**Ergic3 Endoplasmic reticulum-Golgi intermediate compartment protein 3 in Mus musculus**

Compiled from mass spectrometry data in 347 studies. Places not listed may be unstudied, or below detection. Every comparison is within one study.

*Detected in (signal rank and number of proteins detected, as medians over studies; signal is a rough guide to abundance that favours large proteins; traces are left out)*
superior mesenteric artery; #170 of 2400 (1 study)
pancreatic cancer cells; #590 of 7100 (1 study)
visceral adipose tissue; #680 of 8700 (1 study)
stomach; #660 of 7700 (3 studies, 580 to 4000)
subcutaneous adipose tissue; #760 of 8700 (1 study)
pancreas; #770 of 7400 (2 studies, 360 to 1200)
GT1-7 cells; #860 of 3700 (1 study)
intestine; #1200 of 7800 (2 studies, 540 to 2000)
cancer-associated fibroblasts; #1100 of 5500 (1 study)
tenocytes; #1300 of 6200 (1 study)
forebrain excitatory neurons; #1300 of 4700 (1 study)
cortical astrocytes; #1600 of 6500 (1 study)
N9 microglia; #1600 of 6300 (1 study)
kidney tubules; #1600 of 6100 (2 studies, 1400 to 1800)
spinal cord macrophages; #1900 of 8400 (1 study)
round spermatids; #1700 of 6100 (2 studies, 1100 to 2200)
cardiac outflow tract; #1700 of 6200 (1 study)
activated CD4+ T cells; #1500 of 4600 (2 studies, 1300 to 1600)
hepatoma cells; #2000 of 8600 (1 study)
primary neurons; #2200 of 9200 (1 study)
late 1-cell embryo; #1700 of 5200 (2 studies, 1400 to 2000)
MII oocytes; #1700 of 5200 (2 studies, 1200 to 2100)
skeletal muscle; #1900 of 6500 (3 studies, 680 to 3200)
hepatocytes; #2000 of 7100 (2 studies, 2000 to 2100)
neural stem cells; #1900 of 6200 (2 studies, 1500 to 2300)
fibroblasts; #2200 of 7900 (1 study)
gastric epithelial cells; #1700 of 4400 (1 study)
prostate; #1400 of 3100 (2 studies, 1200 to 1600)
testis; #2000 of 5900 (7 studies, 1400 to 3500)
ML-1 cells; #2200 of 7000 (1 study)
pancreatic islets; #2200 of 7200 (4 studies, 1100 to 3200)
late 2-cell embryo; #1900 of 5200 (2 studies, 1900 to 2000)
oocytes; #1800 of 4700 (2 studies, 1200 to 2500)
quadriceps muscle; #1500 of 3100 (1 study)
pancreatic cancer organoids; #1900 of 5100 (1 study)
J774A.1 cells; #2100 of 5900 (1 study)
muscle-tendon junction; #1600 of 3400 (1 study)
cultured microglia; #2300 of 7000 (1 study)
EpH4 cells; #1200 of 1800 (1 study)
skeletal muscle fibers; #1200 of 1800 (1 study)
RAW264.7 cells; #2100 of 5500 (2 studies, 800 to 3300)
NIH-3T3 cells; #2300 of 6800 (3 studies, 880 to 3400)
bone marrow-derived dendritic cells (Mus musculus with Murine coronavirus); #1400 of 2600 (1 study)
dorsal root ganglion; #2500 of 7900 (3 studies, 1600 to 2700)
colon epithelium (Mus musculus with Citrobacter rodentium); #2200 of 6300 (1 study)
mIMCD3 cells; #2100 of 5400 (1 study)
MEF cells; #2000 of 5100 (1 study)
Th2 cells; #2400 of 7200 (2 studies, 1500 to 3300)
podocytes; #2100 of 5500 (2 studies, 1400 to 2800)
gonadal white adipocytes; #2500 of 7600 (1 study)
C2C12 cells; #2300 of 6100 (2 studies, 1800 to 2700)
liver-recruited macrophages; #2000 of 4600 (1 study)
small intestine epithelium; #2100 of 4900 (1 study)
pancreatic epithelial cells; #2200 of 5400 (1 study)
embryonic cerebral cortex; #2300 of 6200 (2 studies, 2200 to 2500)
peritoneal macrophages; #2500 of 6800 (1 study)
bone marrow-derived dendritic cells; #1500 of 2600 (1 study)
bone marrow inflammatory monocytes; #2400 of 6700 (1 study)
embryonic fibroblasts; #2400 of 6500 (17 studies, middle half 1800 to 3100)
embryo head; #2600 of 7400 (1 study)
lymph node T cells; #2600 of 7000 (1 study)
colon epithelial cells; #2600 of 6800 (3 studies, 1600 to 3200)
kidney glomerulus; #2900 of 8800 (1 study)
microglia; #2600 of 6700 (6 studies, 1300 to 3700)
naive CD4+ T cells; #2100 of 4500 (1 study)
glomerular endothelial cells; #2000 of 4000 (1 study)
inhibitory forebrain neurons; #2000 of 3800 (1 study)
astrocytes; #2700 of 6800 (2 studies, 2600 to 2700)
cortical neurons; #2400 of 5800 (6 studies, 1800 to 3300)
lung fibroblasts; #2700 of 7100 (1 study)
tendon; #2000 of 3600 (1 study)
mast cells; #2700 of 6600 (1 study)
intestinal epithelial cells; #2800 of 7300 (1 study)
MH22a cells; #2600 of 6300 (1 study)
pluripotent stem cells; #2800 of 7000 (1 study)
full-grown oocytes; #1900 of 3400 (1 study)
spermatocytes; #2800 of 7000 (1 study)
Hepa 1-6 cells; #2900 of 7800 (1 study)
IMG microglial cells; #3000 of 7700 (2 studies, 1600 to 4300)
CD4+ T cells; #2900 of 7200 (4 studies, 2100 to 4000)
mesangial cells; #2000 of 3500 (1 study)
retina; #2800 of 6700 (4 studies, 1400 to 2900)
sperm; #2200 of 4200 (3 studies, 690 to 2400)
muscle stem cells; #2600 of 5900 (2 studies, 2500 to 2600)
epididymal white adipose tissue; #2700 of 6200 (3 studies, 2300 to 3400)
C2C12 myotubes; #2100 of 3600 (3 studies, 1500 to 2800)
diaphragm; #2800 of 6100 (1 study)
liver; #2700 of 5700 (49 studies, middle half 2100 to 3200)
CLU177 cells; #2300 of 4100 (1 study)
glomeruli; #3600 of 9700 (1 study)
colon; #3100 of 7500 (5 studies, 2400 to 3900)
NSC-34 cells; #2900 of 6300 (1 study)
Th17 cells; #2800 of 6000 (1 study)
splenic red pulp macrophages; #2900 of 6400 (1 study)
tibialis anterior muscle; #2000 of 3000 (1 study)
LLC cells; #2700 of 5500 (1 study)
brain endothelial cells; #2600 of 4900 (4 studies, 1700 to 3900)
calvarial osteoblasts; #2600 of 4800 (1 study)
cortical neurons (Mus musculus with West Nile virus); #2600 of 4800 (1 study)
bone marrow neutrophils; #2200 of 3400 (1 study)
MIN6 cells; #2800 of 5600 (2 studies, 1500 to 4200)
kidney; #3000 of 6600 (11 studies, middle half 2700 to 3300)
B16 cells; #2800 of 5600 (1 study)
primary myoblasts; #2700 of 5000 (2 studies, 2200 to 3200)
primary hepatocytes; #2700 of 4900 (2 studies, 1900 to 3500)
aorta; #2600 of 4600 (2 studies, 2300 to 2900)
sublingual gland; #2400 of 3900 (1 study)
thoracic aorta; #3400 of 7900 (1 study)
induced regulatory T cells; #2400 of 3800 (1 study)
Paneth cells (Mus musculus with Salmonella enterica); #2600 of 4600 (1 study)
ovary; #3200 of 6900 (2 studies, 3000 to 3500)
Ba/F3 cells; #2800 of 5300 (2 studies, 2300 to 3400)
intestinal organoids; #2600 of 4600 (1 study)
heart; #3000 of 5900 (4 studies, 610 to 3900)
spinal cord stem cell cultures; #2700 of 4900 (1 study)
LM3 cells; #3000 of 5800 (1 study)
small intestine; #3000 of 6000 (2 studies, 2900 to 3200)
glomerulus; #2600 of 4200 (3 studies, 1900 to 3200)
cultured hippocampal neurons; #2600 of 4400 (1 study)
BV-2 cells; #3300 of 7100 (2 studies, 2700 to 3900)
nucleus pulposus; #2600 of 4300 (1 study)
jejunum; #3500 of 7600 (2 studies, 3400 to 3600)
cortico-hippocampal neurons; #2500 of 4000 (1 study)
Y1 cells; #2300 of 3400 (1 study)
CGR8 cells; #3100 of 6000 (1 study)
preosteoclasts; #3000 of 5600 (1 study)
immortalized bone marrow-derived macrophages; #3000 of 5600 (2 studies, 2600 to 3400)
adipose tissue; #3300 of 6500 (1 study)
sciatic nerve; #3500 of 7100 (2 studies, 3300 to 3600)
natural killer cells; #2800 of 4600 (1 study)
Paneth cells; #2800 of 4600 (1 study)
brown adipose tissue; #3200 of 6000 (3 studies, 890 to 3400)
bEnd.3 cells; #3000 of 5300 (2 studies, 2500 to 3600)
alveolar type 2 cells; #2600 of 3700 (1 study)
skin fibroblasts; #3100 of 5400 (1 study)
B16-F10 cells; #3600 of 7400 (1 study)
blood basophils; #2600 of 3700 (1 study)
spinal cord neural stem cells; #3100 of 5400 (1 study)
paw skin; #3500 of 6900 (2 studies, 3200 to 3800)
lung; #3600 of 7400 (8 studies, middle half 2300 to 4300)
posterior presomitic mesoderm; #3600 of 7400 (1 study)
cortical cultures (Mus musculus with Human alphaherpesvirus 1); #2700 of 4100 (1 study)
submandibular gland; #2600 of 3900 (1 study)
hippocampal neurons; #3600 of 7300 (2 studies, 3000 to 4300)
CD8+ T cells; #3600 of 7100 (6 studies, 3000 to 4600)
T cells; #3500 of 6800 (2 studies, 3400 to 3700)
embryonic stem cells; #3200 of 5500 (16 studies, middle half 2700 to 3500)
spleen; #4000 of 8300 (5 studies, 780 to 4700)
γδT17 cells; #3400 of 6100 (1 study)
large intestine; #3700 of 7300 (1 study)
anterior presomitic mesoderm; #3800 of 7500 (1 study)
left atrium; #3200 of 5300 (2 studies, 3000 to 3400)
brain; #3700 of 6900 (13 studies, middle half 3100 to 4500)
neocortex; #3200 of 5100 (1 study)
forebrain; #3900 of 7600 (1 study)
right atrium; #3300 of 5500 (2 studies, 3000 to 3600)
hematopoietic progenitor cells; #3600 of 6600 (1 study)
thalamus; #4200 of 8800 (1 study)
soleus muscle; #3200 of 4900 (2 studies, 3100 to 3200)
MutuDC cells; #3600 of 6400 (1 study)
gonadal adipose tissue; #3700 of 6400 (1 study)
bone marrow-derived macrophages; #3700 of 6300 (5 studies, 3300 to 4400)
thymus; #4100 of 7900 (2 studies, 3900 to 4300)
subcutaneous white adipose tissue; #3800 of 6900 (2 studies, 3800 to 3900)
ileum; #3700 of 6100 (1 study)
cerebellum; #3900 of 6700 (4 studies, 3200 to 4200)
blood progenitor cells; #4300 of 8300 (1 study)
prefrontal cortex; #3600 of 5700 (2 studies, 3300 to 3900)
striatum; #4200 of 7800 (3 studies, 3900 to 5300)
spleen B cells; #3700 of 5900 (2 studies, 3400 to 4100)
hippocampus; #4000 of 6800 (8 studies, middle half 3600 to 4300)
macrophages; #3700 of 5500 (2 studies, 3600 to 3700)
gastruloids; #3500 of 5000 (1 study)
somites; #4300 of 7500 (1 study)
proximal colon; #3900 of 5900 (1 study)
B cells; #4100 of 6800 (2 studies, 4100 to 4200)
distal colon; #4000 of 6000 (1 study)
cerebral cortex; #4400 of 7100 (4 studies, 4000 to 4900)
BMA3.1A7 cells; #3900 of 5500 (1 study)
spermatogonia; #4400 of 7300 (1 study)
cytotoxic T cells; #4400 of 6700 (4 studies, 4000 to 4600)
E0771 cells; #4200 of 6000 (1 study)
liver sinusoidal endothelial cells; #4400 of 6500 (1 study)
activated B cells; #4900 of 7800 (2 studies, 4400 to 5500)

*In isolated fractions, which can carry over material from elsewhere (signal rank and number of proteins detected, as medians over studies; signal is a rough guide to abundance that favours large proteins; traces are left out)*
embryonic stem cells, cell surface; #280 of 1000 (1 study)
adipocytes, extracellular vesicles; #400 of 1800 (1 study)
brain, extracellular vesicles; #630 of 3700 (1 study)
small intestinal epithelial cells, membranes; #1500 of 6400 (1 study)
mesothelial cells, membranes; #1700 of 6000 (1 study)
kidney, nuclear extract; #1900 of 7200 (1 study)
bone marrow, membranes; #2200 of 8900 (1 study)
brain microvessels, microvascular fragments; #2500 of 9100 (1 study)

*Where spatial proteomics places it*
endoplasmic reticulum and golgi apparatus; E14TG2a cells
endoplasmic reticulum-golgi intermediate compartment and cis-golgi; cortical neurons

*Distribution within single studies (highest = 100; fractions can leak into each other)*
right atrium 100, left atrium 99, left ventricle 40, right ventricle 30
podocytes 100, glomerular endothelial cells 52, mesangial cells 41
liver 100, kidney 47, brain 25
late 1-cell embryo 100, late 2-cell embryo 95, MII oocytes 89, 4-cell embryo 88, down to blastocyst 43
liver 100, kidney 71, brain 43
dorsal root ganglion 100, paw skin 59, dorsal spinal cord 43, sciatic nerve 32
fractions of neural stem cells: whole 100, nucleus 91, cytosol 41
fractions of 4T1 cells: motile vesicles 100, 2800 g pellet 86, blebbisomes 25, large extracellular vesicles 21, down to small extracellular vesicles 9

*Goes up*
anti-CD40 + IL-4 (40 h) vs naive — B cells purified from lymph nodes of adult C57BL/6 mice — 1.8-fold (n=3)
anti-IgM (40 h) vs naive — B cells purified from lymph nodes of adult C57BL/6 mice — 1.6-fold (n=3)
anti-IgM + anti-CD40 + IL-4 (40 h) vs naive — B cells purified from lymph nodes of adult C57BL/6 mice — 1.5-fold (n=3)
anti-IgM + IL-4 (40 h) vs naive — B cells purified from lymph nodes of adult C57BL/6 mice — 1.6-fold (n=3)
CD3/CD28 activation for 24 h vs non-stimulated, empty vector — primary CD4+ T cells from mice transduced with an empty vector — 1.5-fold (n=4)
CD3/CD28 activation for 48 h vs non-stimulated, empty vector — primary CD4+ T cells from mice transduced with an empty vector — 1.7-fold (n=4)
CYLD-deficient vs wild-type, day 3 of reprogramming — mouse embryonic fibroblasts and early iPSC colonies during reprogramming with Yamanaka factors — 1.9-fold (n=3)
Clpp knockout vs control, both with non-targeting siRNA — immortalized mouse embryonic fibroblasts — quantified only in CLPP KO (n=3)
Lonp1 siRNA knockdown (48 h) vs non-targeting siRNA — immortalized mouse embryonic fibroblasts — quantified only in LONP1 KD (n=3)
day 21 vs day 7 of osteogenic differentiation — matrix vesicles isolated from extracellular matrix of MC3T3-E1 mouse osteoblast cultures — 2.3-fold (n=3)
cycloheximide vs control — mouse NIH/3T3 fibroblasts — 1.8-fold (n=4)
postnatal day 15 vs day 10 — oocytes isolated from mouse ovaries — 1.6-fold (n=6)
Maea conditional knockout (Vav1-Cre) vs wild type — sorted blood reticulocytes of mice — 1.5-fold (n=2)
hypoxia vs normoxia, wild type — murine T cells — 1.7-fold (n=4)

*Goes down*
blastocyst vs full-grown oocyte — blastocysts from C57BL/6J female x PWK/PhJ male mice, cultured in vitro from 8-cell embryos vs full-grown oocytes of C57BL/6J female mice — 3.5-fold (n=2)
4 weeks vs 1 week of age — brain of C57BL/6J mice — 1.7-fold (n=9)
Ant2 knockout vs wild type — CD8 T cells from spleen of mice — quantified only in Wild type (n=5)
48 h of epiblast-like cell induction vs untreated — mouse embryonic stem cells (E14TG2a) differentiated towards epiblast-like cells — 2-fold (n=4)
72 h of epiblast-like cell induction vs untreated — mouse embryonic stem cells (E14TG2a) differentiated towards epiblast-like cells — 1.7-fold (n=4)
serum/LIF steady state vs 2iL ground state — mouse E14Tg2a embryonic stem cells — 1.9-fold (n=3)
epiblast-like stem cells (72 h) vs 2iL ground state — mouse E14Tg2a embryonic stem cells — 1.6-fold (n=3)
2iL to serum/LIF for 3 days vs 2iL — mouse E14Tg2a embryonic stem cells — 1.8-fold (n=3)
ethanol vs untreated, in Bbs4 knockout cells — mouse kidney medullary (KM) cells — quantified only in Bbs4 KO untreated (n=3)
lean-mouse adipocyte EVs (ultracentrifugation) vs vehicle — SILAC heavy-labelled mouse MIN6 insulinoma cells — 1.7-fold (n=4)
4F mini-oocytes (day 21) vs in vivo fully grown oocytes — oocyte-like cells (mini-oocytes) induced in culture from mouse embryonic stem cells vs fully grown oocytes collected from ovaries of mice — 4.2-fold (n=3)
8F mini-oocytes (day 21) vs in vivo fully grown oocytes — oocyte-like cells (mini-oocytes) induced in culture from mouse embryonic stem cells vs fully grown oocytes collected from ovaries of mice — 5.1-fold (n=3)
14-week-old vs 4-week-old females — sciatic nerve of C57BL/6J mice — 1.7-fold (n=3)
smooth muscle-specific LRP1 knockout vs wild type — superior mesenteric artery of 14-week-old mice — 2.7-fold (n=4)
Mov10l1 conditional knockout vs littermate control — testes of adult mice — 1.7-fold (n=5)

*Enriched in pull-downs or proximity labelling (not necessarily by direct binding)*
hydroxylamine-treated vs no-hydroxylamine control, untreated cells — acyl-biotin exchange pull-downs from immortalized mouse bone marrow-derived macrophages — quantified only in untreated HA+ (n=3)
hydroxylamine-treated vs no-hydroxylamine control, LPS-stimulated cells — acyl-biotin exchange pull-downs from immortalized mouse bone marrow-derived macrophages — quantified only in LPS HA+ (n=3)
biotin added vs no biotin, after yeast cell uptake — streptavidin pull-downs from mouse MuTuDC dendritic cells expressing TurboID-IRAP — quantified only in with biotin (n=4)

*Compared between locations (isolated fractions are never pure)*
MoVes vs small EVs — extracellular vesicles from mouse 4T1 breast cancer cells — 12-fold higher (n=3)
MoVes vs large EVs — extracellular vesicles from mouse 4T1 breast cancer cells — 4.2-fold higher (n=3)
brain capillary fraction vs whole brain lysate — Mus musculus — 2.5-fold higher (n=4)
isolated brain endothelial cells vs full brain tissue — Mus musculus — 2.9-fold higher (n=4)
dorsal spinal cord vs dorsal root ganglia — Mus musculus — 2.2-fold lower (n=6)
kidney vs brain — Mus musculus — 1.8-fold higher (n=2)
kidney vs brain — Mus musculus — 1.6-fold higher (n=2)
left atrium vs left ventricle — heart tissue of mice — 2.4-fold higher (n=3)
liver vs brain — Mus musculus — 4-fold higher (n=2)
liver vs brain — Mus musculus — 2.3-fold higher (n=2)
nucleus vs cytosol — mouse neural stem cells — 2-fold higher (n=4)
podocytes vs endothelial cells — Mus musculus — 1.9-fold higher (n=5)
right atrium vs right ventricle — heart tissue of mice — 3.3-fold higher (n=3)

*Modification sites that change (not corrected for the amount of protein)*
T130 O-GalNAc glycosylation (Q9CQE7): Galnt3 knockout vs wild type — submandibular gland of six-month-old male mice — 1.5-fold lower (n=2)